## Mus musculus Mrpl13 Large ribosomal subunit protein uL13m [Q9D1P0]

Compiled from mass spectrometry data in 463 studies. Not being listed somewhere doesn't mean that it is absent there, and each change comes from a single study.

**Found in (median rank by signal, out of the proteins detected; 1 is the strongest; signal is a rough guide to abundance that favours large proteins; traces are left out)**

pre-B cells [#480 of 3100 (1 study)]
LM3 cells [#720 of 5800 (1 study)]
iKras PDAC cells [#770 of 5100 (1 study)]
intestinal organoids [#870 of 5300 (2 studies, 460 to 1300)]
C2C12 myotubes [#900 of 5300 (2 studies, 620 to 1200)]
IMG microglial cells [#1100 of 7700 (2 studies, 450 to 1800)]
gonadal white adipocytes [#1200 of 7600 (1 study)]
Hoxb8 progenitor cells [#1000 of 4800 (1 study)]
hepatoma cells [#1500 of 8600 (1 study)]
KP-1 cells [#960 of 3600 (1 study)]
preCFU-E bone marrow progenitors [#1100 of 4400 (1 study)]
ovary [#1400 of 6900 (2 studies, 410 to 2400)]
kidney medullary cells [#1100 of 4200 (1 study)]
cancer-associated fibroblasts [#1300 of 5500 (1 study)]
hepatocytes [#1500 of 6600 (3 studies, 650 to 1500)]
pancreatic cancer organoids [#1300 of 5100 (1 study)]
MIN6 cells [#1400 of 5600 (2 studies, 880 to 2000)]
small cell lung cancer cells [#1500 of 5700 (1 study)]
J774A.1 cells [#1600 of 5900 (1 study)]
Y1 cells [#1200 of 3400 (1 study)]
immortalized bone marrow-derived macrophages [#1500 of 5100 (3 studies, 1400 to 2300)]
mIMCD-3 cells [#1500 of 5100 (2 studies, 1300 to 1700)]
small intestine epithelium [#1400 of 4200 (2 studies, 1200 to 1500)]
skeletal muscle fibers [#910 of 1800 (1 study)]
right ventricle [#1500 of 4900 (3 studies, 1500 to 1700)]
kidney tubules [#1700 of 6100 (2 studies, 1600 to 1700)]
astrocytes [#1800 of 6800 (2 studies, 280 to 3300)]
primary neurons [#2100 of 9200 (1 study)]
left ventricle [#1500 of 4900 (4 studies, 1400 to 1600)]
reprogrammed hepatocytes [#1400 of 3800 (1 study)]
intestinal crypts [#1400 of 4100 (1 study)]
cardiomyocytes [#980 of 1800 (3 studies, 850 to 1200)]
brown adipose tissue [#1600 of 4500 (10 studies, middle half 1100 to 1800)]
AML12 cells [#1800 of 5600 (2 studies, 260 to 3200)]
spermatogonia [#1800 of 5900 (2 studies, 1800 to 1900)]
large intestine [#2100 of 7300 (1 study)]
colon epithelium (Mus musculus with Citrobacter rodentium) [#1900 of 6300 (1 study)]
intestinal epithelial cells [#2100 of 7300 (1 study)]
NSC-34 cells [#2000 of 6300 (1 study)]
heart left ventricle [#1700 of 4600 (4 studies, 1100 to 1900)]
BMA3.1A7 cells [#1800 of 5500 (1 study)]
glomerulus [#1800 of 5100 (4 studies, 1700 to 3500)]
LLC cells [#1800 of 5500 (1 study)]
RAW264.7 cells [#1800 of 5100 (4 studies, 1400 to 2000)]
liver-recruited macrophages [#1700 of 4600 (1 study)]
fibroblasts [#2000 of 6400 (2 studies, 2000 to 2100)]
B16 cells [#1900 of 5600 (1 study)]
left atrium [#1900 of 5300 (2 studies, 1800 to 1900)]
heart [#1600 of 4100 (27 studies, middle half 1200 to 1900)]
kidney [#2000 of 5700 (19 studies, middle half 1700 to 2400)]
hematopoietic progenitor cells [#2100 of 6600 (1 study)]
adipose tissue [#2100 of 6500 (1 study)]
BV-2 cells [#2100 of 6200 (3 studies, 1600 to 3100)]
neuroblastoma tumor [#2400 of 8200 (2 studies, 2000 to 2800)]
testis [#2400 of 7800 (4 studies, 1200 to 2500)]
Hoxb8-derived macrophages [#1900 of 5100 (2 studies, 1700 to 2100)]
activated splenocytes [#1900 of 5000 (1 study)]
N9 microglia [#2100 of 6300 (1 study)]
pluripotent stem cells [#2300 of 7000 (1 study)]
CD8+ T cells [#2200 of 6700 (11 studies, middle half 1900 to 3100)]
MEF cells [#1900 of 5100 (1 study)]
preMegE bone marrow progenitors [#1800 of 4200 (1 study)]
blood progenitor cells [#2500 of 8300 (1 study)]
jejunum [#2300 of 6700 (2 studies, 1700 to 2800)]
C2C12 cells [#2100 of 6100 (2 studies, 1300 to 3000)]
osteoclasts [#1600 of 3400 (1 study)]
B16-F10 cells [#2400 of 7400 (1 study)]
spermatocytes [#2300 of 7000 (1 study)]
heart infarct border zone [#1500 of 2900 (1 study)]
pancreatic epithelial cells [#2100 of 5400 (1 study)]
cortical cultures [#1800 of 4200 (1 study)]
Neuro-2a cells [#2000 of 5200 (4 studies, 940 to 2400)]
right atrium [#2100 of 5500 (2 studies, 2000 to 2200)]
activated CD4+ T cells [#1900 of 4600 (2 studies, 1900 to 2000)]
colon (Mus musculus with Citrobacter rodentium) [#2000 of 4700 (1 study)]
blastocyst [#2100 of 5200 (2 studies, 1600 to 2500)]
somites [#2500 of 7500 (1 study)]
diaphragm [#2300 of 6100 (1 study)]
gastruloids [#2100 of 5000 (1 study)]
spinal cord stem cell cultures [#2000 of 4900 (1 study)]
stomach [#2500 of 7700 (3 studies, 2000 to 3300)]
induced regulatory T cells [#1800 of 3800 (1 study)]
Ba/F3 cells [#2100 of 5300 (2 studies, 1900 to 2400)]
skeletal muscle [#1800 of 3800 (7 studies, 1200 to 3300)]
small intestine [#2300 of 6000 (2 studies, 1800 to 2800)]
colon [#2600 of 7500 (5 studies, 2100 to 3800)]
cortical cultures (Mus musculus with Human alphaherpesvirus 1) [#1900 of 4100 (1 study)]
posterior presomitic mesoderm [#2500 of 7400 (1 study)]
Hepa 1-6 cells [#2300 of 6100 (2 studies, 2300 to 2400)]
cytotoxic T cells [#2400 of 6600 (5 studies, 620 to 3200)]
KPK cells [#1800 of 3700 (1 study)]
NCU10K cells [#1800 of 3600 (1 study)]
mixed forebrain culture [#1800 of 3300 (1 study)]
embryonic stem cells [#2100 of 5000 (24 studies, middle half 1600 to 2400)]
Hoxb8-derived neutrophils [#1900 of 3900 (1 study)]
gastric epithelial cells [#2000 of 4400 (1 study)]
anterior presomitic mesoderm [#2700 of 7500 (1 study)]
round spermatids [#2600 of 7000 (1 study)]
pancreatic cancer cells [#2600 of 7100 (1 study)]
head [#2400 of 5800 (1 study)]
bone marrow inflammatory monocytes [#2600 of 6700 (1 study)]
colon epithelial cells [#2200 of 4700 (5 studies, 1000 to 3400)]
Purkinje cells [#1700 of 2600 (1 study)]
activated B cells [#2800 of 7800 (2 studies, 2700 to 3000)]
NIH-3T3 cells [#2400 of 5300 (6 studies, 440 to 3900)]
liver [#2300 of 5200 (64 studies, middle half 2000 to 2600)]
soleus muscle [#2300 of 4800 (5 studies, 1600 to 2500)]
primary myoblasts [#2300 of 5000 (2 studies, 1400 to 3200)]
embryonic fibroblasts [#2700 of 6500 (18 studies, middle half 2300 to 2900)]
spinal cord neural stem cells [#2400 of 5400 (1 study)]
lung tumor [#2500 of 5500 (1 study)]
B cells [#2800 of 6800 (2 studies, 2400 to 3100)]
cultured microglia [#2800 of 7000 (1 study)]
primary hepatocytes [#2400 of 4900 (2 studies, 1900 to 2800)]
neural stem cells [#2700 of 6500 (2 studies, 1600 to 3900)]
GT1-7 cells [#2200 of 4200 (1 study)]
cecum [#2200 of 4200 (1 study)]
hippocampal neurons [#2900 of 7300 (2 studies, 2300 to 3500)]
cardiac outflow tract [#2700 of 6200 (1 study)]
gastrocnemius muscle [#2100 of 3800 (4 studies, 1000 to 3200)]
cortical neurons [#2600 of 5500 (7 studies, 1800 to 3300)]
alveolar macrophages [#2200 of 4000 (1 study)]
macrophages [#2600 of 5500 (2 studies, 2200 to 3100)]
CD4+ T cells [#3000 of 7100 (7 studies, 1800 to 4800)]
brain endothelial cells [#2900 of 6400 (2 studies, 2400 to 3400)]
gonadal adipose tissue [#2900 of 6400 (1 study)]
ML-1 cells [#3000 of 7000 (1 study)]
immortalized macrophages [#2600 of 4900 (1 study)]
cortical neurons (Mus musculus with West Nile virus) [#2500 of 4800 (1 study)]
embryo [#2800 of 5700 (1 study)]
bone marrow-derived macrophages [#2900 of 6200 (7 studies, 2300 to 4600)]
CGR8 cells [#2900 of 6000 (1 study)]
muscle-tendon junction [#2200 of 3400 (1 study)]
preosteoclasts [#2800 of 5600 (1 study)]
naive CD4+ T cells [#2500 of 4200 (2 studies, 2300 to 2600)]
CLU177 cells [#2500 of 4100 (1 study)]
dorsal root ganglion [#3400 of 7900 (3 studies, 3400 to 4300)]
proximal colon [#3000 of 5900 (1 study)]
muscle [#2300 of 3500 (1 study)]
thalamus [#3600 of 8800 (1 study)]
embryonic cerebral cortex [#3000 of 6200 (2 studies, 3000 to 3100)]
T cells [#3000 of 6100 (3 studies, 2100 to 3100)]
bEnd.3 cells [#2800 of 5300 (2 studies, 2700 to 3000)]
Th2 cells [#3300 of 7200 (2 studies, 2600 to 4000)]
hippocampus [#2900 of 5700 (14 studies, middle half 2600 to 3600)]
E0771 cells [#3000 of 6000 (1 study)]
thymus [#3500 of 7800 (3 studies, 700 to 4000)]
morula [#2300 of 3300 (1 study)]
retinal progenitor cells [#2700 of 4700 (1 study)]
podocytes [#3400 of 7400 (1 study)]
glomeruli [#3900 of 9700 (1 study)]
spleen B cells [#3100 of 5900 (2 studies, 3000 to 3200)]
spleen [#3400 of 7000 (10 studies, middle half 3000 to 3500)]
midbrain [#2900 of 5100 (1 study)]
splenic red pulp macrophages [#3200 of 6400 (1 study)]
Th17 cells [#3200 of 6000 (1 study)]
epididymal white adipose tissue [#3200 of 6200 (3 studies, 3100 to 3800)]
subcutaneous adipose tissue [#3900 of 8700 (1 study)]
lung adenocarcinoma cells [#3100 of 5500 (1 study)]
Pfa1 cells [#2700 of 4100 (1 study)]
intestine [#3700 of 7600 (3 studies, 2000 to 4700)]
peritoneal macrophages [#3500 of 6800 (1 study)]
distal colon [#3200 of 6000 (1 study)]
cortical astrocytes [#3400 of 6500 (1 study)]
cerebellum [#3300 of 6300 (6 studies, 2000 to 4300)]
muscle stem cells [#3500 of 6900 (1 study)]
pelvis [#3300 of 6100 (1 study)]
MutuDC cells [#3400 of 6400 (1 study)]
subcutaneous white adipose tissue [#3600 of 7100 (2 studies, 2900 to 4200)]
lymph node T cells [#3500 of 7000 (1 study)]
striatum [#3300 of 6100 (6 studies, 840 to 5100)]
skin fibroblasts [#3200 of 5400 (1 study)]
cerebral cortex [#3600 of 6700 (8 studies, middle half 3000 to 3900)]
spinal cord macrophages [#4000 of 8400 (1 study)]
forearm bone [#3500 of 6400 (1 study)]
bone marrow [#3800 of 7600 (2 studies, 3400 to 4300)]
neocortex [#3200 of 5100 (1 study)]
dentate gyrus [#3100 of 4700 (1 study)]
pancreas [#3800 of 7400 (2 studies, 3300 to 4400)]
ileum [#3500 of 6100 (1 study)]
AML cells [#3400 of 5600 (1 study)]
visceral adipose tissue [#4200 of 8700 (1 study)]
femur [#3600 of 6200 (1 study)]
tenocytes [#3600 of 6200 (1 study)]
brain [#3500 of 6000 (23 studies, middle half 3000 to 3900)]
γδT17 cells [#3600 of 6100 (1 study)]
forebrain [#4100 of 7600 (1 study)]
pericytes [#3400 of 5000 (1 study)]
microglia [#4000 of 6800 (4 studies, 2700 to 4900)]
marginal zone B cells [#3400 of 4900 (1 study)]
splenic marginal zone B cells [#3400 of 4900 (1 study)]
pancreatic islets [#4200 of 7200 (4 studies, 2000 to 4600)]
kidney glomerulus [#4700 of 8800 (1 study)]
hypothalamus [#4100 of 6300 (3 studies, 3200 to 4200)]
thoracic aorta [#4600 of 7900 (1 study)]
mast cells [#4300 of 6600 (1 study)]
lung fibroblasts [#4800 of 7100 (1 study)]
retina [#5000 of 7300 (1 study)]
lung [#5500 of 8400 (5 studies, 1400 to 5900)]

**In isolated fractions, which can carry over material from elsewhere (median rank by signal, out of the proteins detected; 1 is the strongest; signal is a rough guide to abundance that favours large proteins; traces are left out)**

brown adipocytes, mitochondria [#240 of 3200 (1 study)]
macrophages, ribosomes [#280 of 1400 (1 study)]
brown adipose tissue, mitochondria [#450 of 2900 (2 studies, 440 to 460)]
heart, mitochondria [#320 of 1300 (3 studies, 220 to 620)]
iKras PDAC cells, RNA-bound proteins (OOPS interface) [#490 of 2200 (1 study)]
neocortex, 80S ribosomes [#560 of 2200 (1 study)]
skeletal muscle, soluble fraction [#730 of 3100 (1 study)]
mesothelial cells, membranes [#1100 of 6000 (1 study)]
heart, membranes [#1000 of 4900 (1 study)]
small intestinal epithelial cells, membranes [#1400 of 6400 (1 study)]
kidney, nuclear extract [#1700 of 7200 (1 study)]
hippocampus, synaptosomes [#2000 of 8100 (1 study)]
cerebral cortex, synaptosomes [#2100 of 8100 (1 study)]
embryonic stem cells, nucleus [#1900 of 6700 (1 study)]
bone marrow, membranes [#2500 of 8500 (1 study)]
brain microvessels, microvascular fragments [#2700 of 9100 (1 study)]

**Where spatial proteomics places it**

mitochondrion [cortical neurons, liver, E14TG2a cells, RAW264.7 cells]

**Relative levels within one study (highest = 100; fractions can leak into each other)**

kidney 100, thymus 45, spleen 26, lung 15
blastocyst 100, 8-cell embryo 36, morula 33, late 1-cell embryo 32, down to 4-cell embryo 21
BV-2 cells 100, cultured microglia 38, microglia 12
heart 100, kidney 62, small intestine 60, large intestine 57, down to lung 12
paw skin 100, dorsal root ganglion 25, dorsal spinal cord 24, sciatic nerve 8
fractions of 4T1 cells: blebbisomes 100, motile vesicles 66, 2800 g pellet 15, large extracellular vesicles 7, down to small extracellular vesicles 3

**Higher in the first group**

8-cell embryo vs 4-cell embryo, in mouse oocytes and preimplantation embryos: 1.7-fold (n=3)
anti-CD40 + IL-4 (40 h) vs naive, in B cells purified from lymph nodes of adult C57BL/6 mice: 2.4-fold (n=3)
anti-IgM (40 h) vs naive, in B cells purified from lymph nodes of adult C57BL/6 mice: 2.4-fold (n=3)
anti-IgM + anti-CD40 (40 h) vs naive, in B cells purified from lymph nodes of adult C57BL/6 mice: 2.5-fold (n=3)
anti-IgM + anti-CD40 + IL-4 (40 h) vs naive, in B cells purified from lymph nodes of adult C57BL/6 mice: 2.5-fold (n=3)
anti-IgM + IL-4 (40 h) vs naive, in B cells purified from lymph nodes of adult C57BL/6 mice: 2.4-fold (n=3)
voluntary wheel running vs sedentary, female mice at ZT4, in biceps femoris muscle of young mice: 1.8-fold (n=3)
CD3/CD28 stimulation for 48 h vs not stimulated, Foxk1 knockout, in CD8+ T cells from wild-type mice: 1.7-fold (n=4)
DSS colitis day 80 vs healthy, in decellularized extracellular matrix of colon from mice: 1.8-fold (n=5)
CYLD-deficient vs wild-type, day 3 of reprogramming, in mouse embryonic fibroblasts and early iPSC colonies during reprogramming with Yamanaka factors: 1.6-fold (n=3)
CYLD-deficient vs wild-type, day 4 of reprogramming, in mouse embryonic fibroblasts and early iPSC colonies during reprogramming with Yamanaka factors: 1.6-fold (n=3)
day 3 vs day 0 of reprogramming, wild-type, in mouse embryonic fibroblasts and early iPSC colonies during reprogramming with Yamanaka factors: 1.8-fold (n=3)
day 3 vs day 0 of reprogramming, CYLD-deficient, in mouse embryonic fibroblasts and early iPSC colonies during reprogramming with Yamanaka factors: 1.6-fold (n=3)
Clpp knockout vs control, both with non-targeting siRNA, in immortalized mouse embryonic fibroblasts: 2.3-fold (n=3)
Lonp1 siRNA knockdown (48 h) vs non-targeting siRNA, in immortalized mouse embryonic fibroblasts: 6.2-fold (n=3)
Clpp knockout plus Lonp1 knockdown vs control, in immortalized mouse embryonic fibroblasts: 6.9-fold (n=3)
Lonp1 siRNA knockdown vs non-targeting siRNA, both in Clpp knockout cells, in immortalized mouse embryonic fibroblasts: 3.1-fold (n=3)
COX10 knockout vs wild type, in gastrocnemius muscle of adult male mice: 3.6-fold (n=3)
cardiac-specific Cox10 knockout vs wild type, in heart of young mice: 1.4-fold (n=5)
Lrpprc knockout vs control, in Percoll-purified mitochondria from hearts of mice: 2.3-fold (n=3)
hypoxia (10% O2) 48 h vs normoxia, in mouse HL-1 cardiomyocyte cells: 2.7-fold (n=3)
4 weeks vs 1 week of age, in kidney of C57BL/6J mice: 1.6-fold (n=10)
liver-specific Lonp1 knockout vs wild type, in liver of mice: 7-fold (n=3)
24 h 2D culture of primary hepatocytes vs whole liver, in primary hepatocytes isolated from liver of adult male C57BL/6NTac mice and 2D-cultured vs liver of adult male C57BL/6NTac mice: 2-fold (n=8)
cold (5 °C) vs thermoneutral (30 °C), 3 weeks, in subcutaneous white adipose tissue of male C57BL/6J mice: 2.8-fold (n=5)
5% protein vs 20% protein diet, both high-carbohydrate, wild type, in white adipose tissue of mice: 2-fold (n=4)

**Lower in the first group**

high-fat diet vs normal chow diet, in interscapular brown adipose tissue of mice: 1.4-fold (n=4)
sorafenib vs DMSO, in C2C12 mouse myotubes: 2.7-fold (n=3)
Usp30 knockout vs wild type, IL-2 maintained, in in vitro activated cytotoxic T lymphocytes from mouse, maintained in IL-2: 7.5-fold (n=4)
Usp30 knockout vs wild type, both restimulated with anti-CD3 for 4.5 h, in in vitro activated cytotoxic T lymphocytes from mouse, maintained in IL-2: 6.3-fold (n=4)
Usp30 knockout vs wild type, both restimulated with anti-CD3 for 4.5 h plus cycloheximide, in in vitro activated cytotoxic T lymphocytes from mouse, maintained in IL-2: 15-fold (n=4)
1.5 mM IMT (48 h) vs untreated control, in mouse embryonic fibroblasts: quantified only in control siRNA (n=4)
Ssbp1 knockout vs control, in ultrapure mitochondria isolated from hearts of 17-week-old mice: 1.9-fold (n=5)
Twnk knockout vs control, in Percoll-purified mitochondria from hearts of mice: 3.1-fold (n=3)
day 4 neutrophils vs day 0 progenitors, control cells, in neutrophils differentiated from mouse Hoxb8 cells for 4 days vs mouse Hoxb8 cell-derived progenitors, before differentiation: 2.1-fold (n=3)
unilateral ureteral obstruction vs sham operation, in kidney of adult mice: quantified only in Sham (n=5)
IMT vs vehicle, both on a chow diet, in liver tissue of adult male C57BL/6N mice on a chow diet: 1.9-fold (n=3)
IMT vs vehicle, both on a chow diet, in ultrapure mitochondria isolated from liver of adult male C57BL/6N mice on a chow diet: 4.9-fold (n=3)
IMT vs vehicle, both on a high-fat diet, in ultrapure mitochondria isolated from liver of adult male C57BL/6N mice on a high-fat diet: 4.2-fold (n=3)
hepatocyte-specific Atg7 knockout vs control, in cytoplasmic fraction of livers from 3-month-old C57BL/6 mice: 1.5-fold
day 21 vs day 7 of osteogenic differentiation, in matrix vesicles isolated from extracellular matrix of MC3T3-E1 mouse osteoblast cultures: 2.4-fold (n=3)
LPS vs untreated, in ROSA control knockout cells, in RAW264.7-Dox-Cas9 mouse macrophage cells with Cas9 induced by doxycycline: 1.6-fold (n=3)
Pkp2 conditional knockout vs control, in right ventricle of mice: 1.7-fold (n=5)

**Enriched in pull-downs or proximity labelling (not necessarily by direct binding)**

EU-labelled vs no-EU control, 0 h of NANOG degradation, in EU-RNA click-chemistry pull-downs from mouse embryonic stem cells: quantified only in EU 0 h (n=3)
EU-labelled vs no-EU control, 2 h of NANOG degradation, in EU-RNA click-chemistry pull-downs from mouse embryonic stem cells: quantified only in EU 2 h (n=3)
EU-labelled vs no-EU control, 6 h of NANOG degradation, in EU-RNA click-chemistry pull-downs from mouse embryonic stem cells: quantified only in EU 6 h (n=3)

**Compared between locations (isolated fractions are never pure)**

MoVes vs small EVs, in extracellular vesicles from mouse 4T1 breast cancer cells: 21-fold higher (n=3)
MoVes vs large EVs, in extracellular vesicles from mouse 4T1 breast cancer cells: 7.6-fold higher (n=3)
isolated brain endothelial cells vs full brain tissue, in Mus musculus: 2.3-fold higher (n=4)
heart vs skeletal muscle mitochondria, fed, in Mus musculus mitochondria: 2.1-fold lower (n=5)
kidney vs brain, in Mus musculus: 1.5-fold higher (n=2)
kidney vs liver, ZT7, in Mus musculus nuclear extract: 1.7-fold higher (n=3)
left atrium vs left ventricle, in heart tissue of mice: 1.6-fold lower (n=3)
liver vs brain, in Mus musculus: 1.4-fold higher (n=2)
lung vs kidney, in Mus musculus: 7.3-fold lower (n=3)
lung vs liver, ZT7, in Mus musculus nuclear extract: 2.3-fold lower (n=3)
lung vs liver, ZT10, in Mus musculus nuclear extract: 3.7-fold lower (n=3)
nucleus vs cytosol, in mouse neural stem cells: 1.6-fold higher (n=4)
preCFU-E vs preMegE, both wild type, in Mus musculus: 2.3-fold higher (n=3)
right atrium vs right ventricle, in heart tissue of mice: 1.6-fold lower (n=3)
thymus vs spleen, in Mus musculus: 1.5-fold higher (n=3)